Pseudomonas aeruginosa tRNA 5-carboxymethoxyuridine methyltransferase (cmoM)

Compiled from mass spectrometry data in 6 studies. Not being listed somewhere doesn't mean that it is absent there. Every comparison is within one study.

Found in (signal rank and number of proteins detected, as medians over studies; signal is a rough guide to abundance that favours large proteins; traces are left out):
- cultured cells (Pseudomonas aeruginosa with Pseudomonas phage WCHPA-P1) [#1200 of 3400 (1 study)]
- cultured cells (Pseudomonas aeruginosa with Pseudomonas phage phiKZ) [#1700 of 2700 (1 study)]
- cultured cells [#2200 of 3400 (4 studies, 1300 to 2600)]

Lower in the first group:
- hydrogen peroxide (2 h) vs untreated 2 h control, in Pseudomonas aeruginosa clinical isolate LESB58 grown in cation-adjusted Mueller-Hinton broth: 12× (n=4)
- carbenicillin (4 h) vs untreated 4 h control, in Pseudomonas aeruginosa clinical isolate LESB58 grown in cation-adjusted Mueller-Hinton broth: 1.9× (n=4)
- oxaborole-resistant mutant 7 vs wild type, in Pseudomonas aeruginosa cultured in LB medium to early stationary phase: 2.1× (n=4)